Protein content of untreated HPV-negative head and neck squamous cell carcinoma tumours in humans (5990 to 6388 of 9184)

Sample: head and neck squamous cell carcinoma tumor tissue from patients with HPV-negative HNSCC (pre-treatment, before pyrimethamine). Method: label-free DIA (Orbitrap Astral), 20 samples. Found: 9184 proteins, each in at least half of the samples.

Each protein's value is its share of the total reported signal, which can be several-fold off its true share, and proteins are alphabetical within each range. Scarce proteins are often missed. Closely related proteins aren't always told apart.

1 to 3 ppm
AAR2 Protein AAR2 homolog
ABL1 Tyrosine-protein kinase ABL1
ADAM12 Disintegrin and metalloproteinase domain-containing protein 12
ADAMTS2 A disintegrin and metalloproteinase with thrombospondin motifs 2
ADAMTSL4 ADAMTS-like protein 4
ADCY7 Adenylate cyclase type 7
AFG2B ATPase family gene 2 protein homolog B
AFTPH Aftiphilin
AGPAT2 1-acyl-sn-glycerol-3-phosphate acyltransferase beta
AKAP8 A-kinase anchor protein 8
ALOX12B Arachidonate 12-lipoxygenase, 12R-type
ALOX15B Polyunsaturated fatty acid lipoxygenase ALOX15B
AMBRA1 Activating molecule in BECN1-regulated autophagy protein 1
ANO1 Anoctamin-1
ANTXR2 Anthrax toxin receptor 2
AOX1 Aldehyde oxidase
AP1S2 AP-1 complex subunit sigma-2
AP5Z1 AP-5 complex subunit zeta-1
APOBEC3F DNA dC->dU-editing enzyme APOBEC-3F
ARMC6 Armadillo repeat-containing protein 6
ARMH3 Armadillo-like helical domain-containing protein 3
ASCC1 Activating signal cointegrator 1 complex subunit 1
ATPAF1 ATP synthase mitochondrial F1 complex assembly factor 1
ATPAF2 ATP synthase mitochondrial F1 complex assembly factor 2
ATXN2 Ataxin-2
BCAR1 Breast cancer anti-estrogen resistance protein 1
BCAS3 BCAS3 microtubule associated cell migration factor
BCKDHB 2-oxoisovalerate dehydrogenase subunit beta, mitochondrial
BLOC1S1 Biogenesis of lysosome-related organelles complex 1 subunit 1
BMP1 Bone morphogenetic protein 1
BPIFB2 BPI fold-containing family B member 2
BTK Tyrosine-protein kinase BTK
C19orf47 Uncharacterized protein C19orf47
C1GALT1 Glycoprotein-N-acetylgalactosamine 3-beta-galactosyltransferase 1
C2CD2L Phospholipid transfer protein C2CD2L
CACNA2D1 Voltage-dependent calcium channel subunit alpha-2/delta-1
CAMK1 Calcium/calmodulin-dependent protein kinase type 1
CANT1 Soluble calcium-activated nucleotidase 1
CAPN15 Calpain-15
CARD18 Caspase recruitment domain-containing protein 18
CARD8 Caspase recruitment domain-containing protein 8
CARNMT1 Carnosine N-methyltransferase
CASP10 Caspase-10
CCDC86 Coiled-coil domain-containing protein 86
CCNB2 G2/mitotic-specific cyclin-B2
CD34 Hematopoietic progenitor cell antigen CD34
CD84 SLAM family member 5
CDC34 Ubiquitin-conjugating enzyme E2 R1
CDK19 Cyclin-dependent kinase 19
CDKN1B Cyclin-dependent kinase inhibitor 1B
CEACAM1 Cell adhesion molecule CEACAM1
CEP290 Centrosomal protein of 290 kDa
CETP Cholesteryl ester transfer protein
CHCHD5 Coiled-coil-helix-coiled-coil-helix domain-containing protein 5
CHD1 Chromodomain-helicase-DNA-binding protein 1
CIAO3 Cytosolic iron-sulfur assembly component 3
CIP2A Protein CIP2A
CLASRP CLK4-associating serine/arginine rich protein
CLDN4 Claudin-4
CLEC16A Protein CLEC16A
CMC4 Cx9C motif-containing protein 4
CNOT11 CCR4-NOT transcription complex subunit 11
CNOT7 CCR4-NOT transcription complex subunit 7
COIL Coilin
COL8A1 Collagen alpha-1(VIII) chain
COQ3 Ubiquinone biosynthesis O-methyltransferase, mitochondrial
COQ6 Ubiquinone biosynthesis monooxygenase COQ6, mitochondrial
CPQ Carboxypeptidase Q
CPXM1 Probable carboxypeptidase X1
CRMP1 Dihydropyrimidinase-related protein 1
CTCF Transcriptional repressor CTCF
CTDSPL2 CTD small phosphatase-like protein 2
CUTC Copper homeostasis protein cutC homolog
CXCL13 C-X-C motif chemokine 13
CXorf38 Uncharacterized protein CXorf38
CYP4F22 Ultra-long-chain fatty acid omega-hydroxylase
D2HGDH D-2-hydroxyglutarate dehydrogenase, mitochondrial
DAXX Death domain-associated protein 6
DCLK1 Serine/threonine-protein kinase DCLK1
DCTN5 Dynactin subunit 5
DDX10 Probable ATP-dependent RNA helicase DDX10
DEFB1 Beta-defensin 1
DENND2B DENN domain-containing protein 2B
DHFR Dihydrofolate reductase
DHODH Dihydroorotate dehydrogenase (quinone), mitochondrial
DLGAP5 Disks large-associated protein 5
DNAAF5 Dynein axonemal assembly factor 5
DNAJA4 DnaJ homolog subfamily A member 4
DNTTIP1 Deoxynucleotidyltransferase terminal-interacting protein 1
DPP4 Dipeptidyl peptidase 4
EHMT1 Histone-lysine N-methyltransferase EHMT1
EIF4EBP2 Eukaryotic translation initiation factor 4E-binding protein 2
EMC3 ER membrane protein complex subunit 3
EP300 Histone acetyltransferase p300
EPHB2 Ephrin type-B receptor 2
ERCC6 DNA excision repair protein ERCC-6
ERCC6L DNA excision repair protein ERCC-6-like
ERF ETS domain-containing transcription factor ERF
ESAM Endothelial cell-selective adhesion molecule
ETV6 Transcription factor ETV6
FAM177A1 Protein FAM177A1
FAM3A Protein FAM3A
FASTKD2 FAST kinase domain-containing protein 2, mitochondrial
FASTKD5 FAST kinase domain-containing protein 5, mitochondrial
FBH1 F-box DNA helicase 1
FBXO22 F-box only protein 22
FCGR1A High affinity immunoglobulin gamma Fc receptor I
FES Tyrosine-protein kinase Fes/Fps
FHIP2B FHF complex subunit HOOK-interacting protein 2B
FITM2 Acyl-coenzyme A diphosphatase FITM2
FLVCR1 Choline/ethanolamine transporter FLVCR1
FNDC1 Fibronectin type III domain-containing protein 1
FZR1 Fizzy-related protein homolog
GALC Galactocerebrosidase
GCH1 GTP cyclohydrolase 1
GDPGP1 GDP-D-glucose phosphorylase 1
GEMIN6 Gem-associated protein 6
GLCE D-glucuronyl C5-epimerase
GLT8D1 Glycosyltransferase 8 domain-containing protein 1
GMIP GEM-interacting protein
GNB1L Guanine nucleotide-binding protein subunit beta-like protein 1
GNG7 Guanine nucleotide-binding protein G(I)/G(S)/G(O) subunit gamma-7
GPAT3 Glycerol-3-phosphate acyltransferase 3
GPD1 Glycerol-3-phosphate dehydrogenase [NAD(+)], cytoplasmic
GPSM1 G-protein-signaling modulator 1
GRAMD4 GRAM domain-containing protein 4
GRB10 Growth factor receptor-bound protein 10
GREM1 Gremlin-1
GTF3C2 General transcription factor 3C polypeptide 2
GUCY1A1 Guanylate cyclase soluble subunit alpha-1
GZMB Granzyme B
HAPLN3 Hyaluronan and proteoglycan link protein 3
HAUS1 HAUS augmin-like complex subunit 1
HAUS3 HAUS augmin-like complex subunit 3
HIRIP3 HIRA-interacting protein 3
HMG20A High mobility group protein 20A
HMGXB4 HMG domain-containing protein 4
HPGD 15-hydroxyprostaglandin dehydrogenase [NAD(+)]
HRAS GTPase HRas
HSD11B1 11-beta-hydroxysteroid dehydrogenase 1
HSPA12A Heat shock 70 kDa protein 12A
IGF2BP1 Insulin-like growth factor 2 mRNA-binding protein 1
IGFBP6 Insulin-like growth factor-binding protein 6
IGFL1 Insulin growth factor-like family member 1
IGHV2-26 Immunoglobulin heavy variable 2-26
IGHV3-72 Immunoglobulin heavy variable 3-72
IGKV1-12 Immunoglobulin kappa variable 1-12
IGLV9-49 Immunoglobulin lambda variable 9-49
IKBKE Inhibitor of nuclear factor kappa-B kinase subunit epsilon
IL1RAP Interleukin-1 receptor accessory protein
IL36A Interleukin-36 alpha
IL6ST Interleukin-6 receptor subunit beta
INO80 Chromatin-remodeling ATPase INO80
IRAG2 Inositol 1,4,5-triphosphate receptor associated 2
IRF2BP1 Interferon regulatory factor 2-binding protein 1
IRF4 Interferon regulatory factor 4
IRF5 Interferon regulatory factor 5
ISG20L2 Interferon-stimulated 20 kDa exonuclease-like 2
ITGA4 Integrin alpha-4
JUN Transcription factor Jun
KALRN Kalirin
KBTBD2 Kelch repeat and BTB domain-containing protein 2
KCTD10 BTB/POZ domain-containing adapter for CUL3-mediated RhoA degradation protein 3
KCTD9 BTB/POZ domain-containing protein KCTD9
KIF15 Kinesin-like protein KIF15
KIF1C Kinesin-like protein KIF1C
KIFC1 Kinesin-like protein KIFC1
KIRREL1 Kin of IRRE-like protein 1
KLK11 Kallikrein-11
KRIT1 Krev interaction trapped protein 1
KRT74 Keratin, type II cytoskeletal 74
KTI12 Protein KTI12 homolog
L3MBTL3 Lethal(3)malignant brain tumor-like protein 3
LARP1B La-related protein 1B
LBH Protein LBH
LCK Tyrosine-protein kinase Lck
LENG1 Leukocyte receptor cluster member 1
LILRB2 Leukocyte immunoglobulin-like receptor subfamily B member 2
LILRB4 Leukocyte immunoglobulin-like receptor subfamily B member 4
LILRB5 Leukocyte immunoglobulin-like receptor subfamily B member 5
LMBRD1 Lysosomal cobalamin transport escort protein LMBD1
LPGAT1 Acyl-CoA:lysophosphatidylglycerol acyltransferase 1
LRIF1 Ligand-dependent nuclear receptor-interacting factor 1
LRRC1 Leucine-rich repeat-containing protein 1
LRRK2 Leucine-rich repeat serine/threonine-protein kinase 2
LTBP4 Latent-transforming growth factor beta-binding protein 4
LYPD5 Ly6/PLAUR domain-containing protein 5
MAGEA4 Melanoma-associated antigen 4
MAGED2 Melanoma-associated antigen D2
MAML1 Mastermind-like protein 1
MAP2K6 Dual specificity mitogen-activated protein kinase kinase 6
MAP3K2 Mitogen-activated protein kinase kinase kinase 2
MAP4K5 Mitogen-activated protein kinase kinase kinase kinase 5
MCC Colorectal mutant cancer protein
MCL1 Induced myeloid leukemia cell differentiation protein Mcl-1
MDK Midkine
MDP1 Magnesium-dependent phosphatase 1
MEA1 Male-enhanced antigen 1
MED19 Mediator of RNA polymerase II transcription subunit 19
MED4 Mediator of RNA polymerase II transcription subunit 4
MED6 Mediator of RNA polymerase II transcription subunit 6
MEN1 Menin
MEPCE 7SK snRNA methylphosphate capping enzyme
MEST Mesoderm-specific transcript homolog protein
MET Hepatocyte growth factor receptor
METTL16 RNA N(6)-adenosine-methyltransferase METTL16
MIDEAS Mitotic deacetylase-associated SANT domain protein
MINPP1 Multiple inositol polyphosphate phosphatase 1
MLLT1 Protein ENL
MLLT6 Protein AF-17
MLPH Melanophilin
MMAA Methylmalonic aciduria type A protein, mitochondrial
MOSPD2 Motile sperm domain-containing protein 2
MPZ Myelin protein P0
MRFAP1 MORF4 family-associated protein 1
MRPL16 Large ribosomal subunit protein uL16m
MRPL34 Large ribosomal subunit protein bL34m
MRPS17 Small ribosomal subunit protein uS17m
MRPS33 Small ribosomal subunit protein mS33
MTMR3 Phosphatidylinositol-3,5-bisphosphate 3-phosphatase MTMR3
MTPAP Poly(A) RNA polymerase, mitochondrial
MVB12A Multivesicular body subunit 12A
MYADM Myeloid-associated differentiation marker
MYBPH Myosin-binding protein H
MYOZ1 Myozenin-1
MYOZ2 Myozenin-2
NACC1 Nucleus accumbens-associated protein 1
NBR1 Next to BRCA1 gene 1 protein
NCAM1 Neural cell adhesion molecule 1
NCOA7 Nuclear receptor coactivator 7
NCS1 Neuronal calcium sensor 1
NDOR1 NADPH-dependent diflavin oxidoreductase 1
NDRG4 Protein NDRG4
NDUFAF5 Arginine-hydroxylase NDUFAF5, mitochondrial
NEK6 Serine/threonine-protein kinase Nek6
NEU1 Sialidase-1
NEXN Nexilin
NFIB Nuclear factor 1 B-type
NIPAL4 Magnesium transporter NIPA4
NME7 Nucleoside diphosphate kinase homolog 7
NOL4L Nucleolar protein 4-like
NOP14 Nucleolar protein 14
NR2C2AP Nuclear receptor 2C2-associated protein
NSD1 Histone-lysine N-methyltransferase, H3 lysine-36 specific
NSUN5 28S rRNA (cytosine-C(5))-methyltransferase
NUBPL Iron-sulfur cluster transfer protein NUBPL
NUDT1 Oxidized purine nucleoside triphosphate hydrolase
NUDT15 Nucleotide triphosphate diphosphatase NUDT15
NUP42 Nucleoporin NUP42
ORC4 Origin recognition complex subunit 4
OSBPL10 Oxysterol-binding protein-related protein 10
P2RX4 P2X purinoceptor 4
PAAF1 Proteasomal ATPase-associated factor 1
PAPLN Papilin
PARS2 Probable proline--tRNA ligase, mitochondrial
PATJ InaD-like protein
PCTP Phosphatidylcholine transfer protein
PDK3 [Pyruvate dehydrogenase (acetyl-transferring)] kinase isozyme 3, mitochondrial
PDZD8 PDZ domain-containing protein 8
PHC2 Polyhomeotic-like protein 2
PHLDB2 Pleckstrin homology-like domain family B member 2
PIEZO1 Piezo-type mechanosensitive ion channel component 1
PKP4 Plakophilin-4
PLPP6 Polyisoprenoid diphosphate/phosphate phosphohydrolase PLPP6
PLXNB1 Plexin-B1
PODN Podocan
POGLUT2 Protein O-glucosyltransferase 2
POLA2 DNA polymerase alpha subunit B
POLD3 DNA polymerase delta subunit 3
POLR2G DNA-directed RNA polymerase II subunit RPB7
PPAN Suppressor of SWI4 1 homolog
PPP1R37 Protein phosphatase 1 regulatory subunit 37
PPP6R2 Serine/threonine-protein phosphatase 6 regulatory subunit 2
PRB1 Basic salivary proline-rich protein 1
PRKAB1 5'-AMP-activated protein kinase subunit beta-1
PRKAB2 5'-AMP-activated protein kinase subunit beta-2
PRORP Mitochondrial ribonuclease P catalytic subunit
PRR9 Proline-rich protein 9
PRUNE2 Protein prune homolog 2
PTEN Phosphatidylinositol 3,4,5-trisphosphate 3-phosphatase and dual-specificity protein phosphatase PTEN
PTPN7 Tyrosine-protein phosphatase non-receptor type 7
PTPRS Receptor-type tyrosine-protein phosphatase S
PZP Pregnancy zone protein
QPRT Nicotinate-nucleotide pyrophosphorylase [carboxylating]
QSOX2 Sulfhydryl oxidase 2
QTRT1 Queuine tRNA-ribosyltransferase catalytic subunit 1
RAB4B Ras-related protein Rab-4B
RABEP2 Rab GTPase-binding effector protein 2
RABIF Guanine nucleotide exchange factor MSS4
RAMAC RNA guanine-N7 methyltransferase activating subunit
RANBP9 Ran-binding protein 9
RANGRF Ran guanine nucleotide release factor
RASA2 Ras GTPase-activating protein 2
RASA3 Ras GTPase-activating protein 3
RASSF2 Ras association domain-containing protein 2
RBM28 RNA-binding protein 28
RBM7 RNA-binding protein 7
RBPJ Recombining binding protein suppressor of hairless
REPIN1 DNA-binding protein REPIN1
RGS19 Regulator of G-protein signaling 19
RIPK3 Receptor-interacting serine/threonine-protein kinase 3
RLF Zinc finger protein Rlf
RNASE1 Ribonuclease pancreatic
RNASEH2A Ribonuclease H2 subunit A
RNF170 E3 ubiquitin-protein ligase RNF170
RPAP3 RNA polymerase II-associated protein 3
RPL37 Large ribosomal subunit protein eL37
RPS6KB2 Ribosomal protein S6 kinase beta-2
RRAD GTP-binding protein RAD
RTL8C Retrotransposon Gag-like protein 8C
RTN2 Reticulon-2
RUNX3 Runt-related transcription factor 3
RWDD1 RWD domain-containing protein 1
S100A3 Protein S100-A3
SASH1 SAM and SH3 domain-containing protein 1
SEC14L1 SEC14-like protein 1
SELENOS Selenoprotein S
SELL L-selectin
SEPTIN3 Neuronal-specific septin-3
SERPINB12 Serpin B12
SGTB Small glutamine-rich tetratricopeptide repeat-containing protein beta
SH3RF1 E3 ubiquitin-protein ligase SH3RF1
SIAE Sialate O-acetylesterase
SLC25A46 Mitochondrial outer membrane protein SLC25A46
SLC28A3 Solute carrier family 28 member 3
SLC30A1 Proton-coupled zinc antiporter SLC30A1
SLC38A1 Sodium-coupled neutral amino acid symporter 1
SLC41A3 Solute carrier family 41 member 3
SLC4A7 Sodium bicarbonate cotransporter 3
SLCO2A1 Solute carrier organic anion transporter family member 2A1
SLFN11 Schlafen family member 11
SMARCAL1 SWI/SNF-related matrix-associated actin-dependent regulator of chromatin subfamily A-like protein 1
SMARCB1 SWI/SNF-related matrix-associated actin-dependent regulator of chromatin subfamily B member 1
SNAP47 Synaptosomal-associated protein 47
SNUPN Snurportin-1
SORCS2 VPS10 domain-containing receptor SorCS2
SPATA20 Spermatogenesis-associated protein 20
SPG21 Maspardin
SPHK1 Sphingosine kinase 1
SPINDOC Spindlin interactor and repressor of chromatin-binding protein
SPRR4 Small proline-rich protein 4
SRBD1 S1 RNA-binding domain-containing protein 1
SRCAP Helicase SRCAP
SRL Sarcalumenin
STBD1 Starch-binding domain-containing protein 1
STXBP1 Syntaxin-binding protein 1
SUGP2 SURP and G-patch domain-containing protein 2
SUMF1 Formylglycine-generating enzyme
SVEP1 Sushi, von Willebrand factor type A, EGF and pentraxin domain-containing protein 1
TAB2 TGF-beta-activated kinase 1 and MAP3K7-binding protein 2
TANC2 Protein TANC2
TASOR Protein TASOR
TBCC Tubulin-specific chaperone C
TBCEL Tubulin-specific chaperone cofactor E-like protein
TCN1 Transcobalamin-1
THADA tRNA (32-2'-O)-methyltransferase regulator THADA
THBD Thrombomodulin
TIMM29 Mitochondrial import inner membrane translocase subunit Tim29
TLL2 Tolloid-like protein 2
TMEM106B Transmembrane protein 106B
TMEM132A Transmembrane protein 132A
TMEM209 Transmembrane protein 209
TMEM256 Transmembrane protein 256
TOE1 Target of EGR1 protein 1
TOM1L1 TOM1-like protein 1
TOR4A Torsin-4A
TPPP Tubulin polymerization-promoting protein
TPRG1 Tumor protein p63-regulated gene 1 protein
TRAF7 E3 ubiquitin-protein ligase TRAF7
TRIM14 Tripartite motif-containing protein 14
TRIM3 Tripartite motif-containing protein 3
TRMT1 tRNA (guanine(26)-N(2))-dimethyltransferase
TSC1 Hamartin
TSC22D4 TSC22 domain family protein 4
TTC39C Tetratricopeptide repeat protein 39C
TTC5 Tetratricopeptide repeat protein 5
TTI2 TELO2-interacting protein 2
TXNIP Thioredoxin-interacting protein
TXNL4A Thioredoxin-like protein 4A
TYW5 tRNA wybutosine-synthesizing protein 5
UBP1 Upstream-binding protein 1
UCK2 Uridine-cytidine kinase 2
UCKL1 Uridine-cytidine kinase-like 1
UNK RING finger protein unkempt homolog
UQCC2 Ubiquinol-cytochrome c reductase complex assembly factor 2
UTP25 U3 small nucleolar RNA-associated protein 25 homolog
VCAM1 Vascular cell adhesion protein 1
VSIG10L V-set and immunoglobulin domain-containing protein 10-like
WNK2 Serine/threonine-protein kinase WNK2
YEATS4 YEATS domain-containing protein 4
YIF1A Protein YIF1A
YME1L1 ATP-dependent zinc metalloprotease YME1L1
ZBTB7B Zinc finger and BTB domain-containing protein 7B
ZCCHC8 Zinc finger CCHC domain-containing protein 8
ZFP36L2 mRNA decay activator protein ZFP36L2
ZFYVE19 Abscission/NoCut checkpoint regulator
ZFYVE26 Zinc finger FYVE domain-containing protein 26
ZMYM3 Zinc finger MYM-type protein 3
ZNF24 Zinc finger protein 24